# SAUSA300_0724 (Putative lipoprotein), Staphylococcus aureus

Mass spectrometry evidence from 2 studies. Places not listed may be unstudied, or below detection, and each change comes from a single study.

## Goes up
Staphylococcus aureus USA300 Lac (JE2) cells | 6 µM L15 (5 h) vs DMSO | 1.8x (n=4)
Staphylococcus aureus JE2 (MRSA) cultures grown on agar | growth in milk vs growth on BHI | 5.6x (n=5)
Staphylococcus aureus JE2 (MRSA) cultures grown on agar | growth in milk vs growth on bovine serum | 30x (n=5)

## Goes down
Staphylococcus aureus JE2 (MRSA) cultures grown on agar | growth on bovine serum vs growth on BHI | 4.7x (n=5)